== Chlamydomonas reinhardtii CHLRE_07g350500v5, valine--tRNA ligase ==

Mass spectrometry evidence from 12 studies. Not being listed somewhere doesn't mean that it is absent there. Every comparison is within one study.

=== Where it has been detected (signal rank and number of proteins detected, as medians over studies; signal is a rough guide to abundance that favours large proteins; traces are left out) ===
• cultured cells | #870 of 2700 (10 studies, middle half 710 to 1100)

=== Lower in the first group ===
• very low CO2 (24 h) vs high CO2, in wild type, in Chlamydomonas reinhardtii CC-4349 cells grown photoautotrophically: 1.5x (n=6)
• very low CO2 (24 h) vs high CO2, in CP12 deletion mutant, in Chlamydomonas reinhardtii CC-4349 cells grown photoautotrophically: 1.7x (n=6)

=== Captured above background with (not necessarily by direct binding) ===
• HA-tagged uL5 pull-down (chloramphenicol) vs untagged control pull-down, in anti-HA pull-downs from Chlamydomonas reinhardtii cells: 14x (n=3)
• uL5c-HA pull-down vs untagged control, both after 15 min at 40 °C, in anti-HA pull-downs of plastid ribosomes (uL5c-HA) from Chlamydomonas reinhardtii CC-1690 cells vs anti-HA pull-downs from Chlamydomonas reinhardtii CC-1690 cells without HA-tagged protein: 39x (n=3)